Title: Mus musculus Rexo5 (RNA exonuclease 5)

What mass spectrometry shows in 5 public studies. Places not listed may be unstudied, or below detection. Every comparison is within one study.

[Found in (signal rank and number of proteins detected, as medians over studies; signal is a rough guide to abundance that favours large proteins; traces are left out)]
cardiomyocytes [rank 610 of 910 (1 study)]
testis [rank 4100 of 7200 (3 studies, 3100 to 5600)]

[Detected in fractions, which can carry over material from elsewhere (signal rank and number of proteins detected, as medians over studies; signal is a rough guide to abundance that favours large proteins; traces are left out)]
pachytene/diplotene/diakinesis spermatocytes, chromatin [rank 600 of 2000 (1 study)]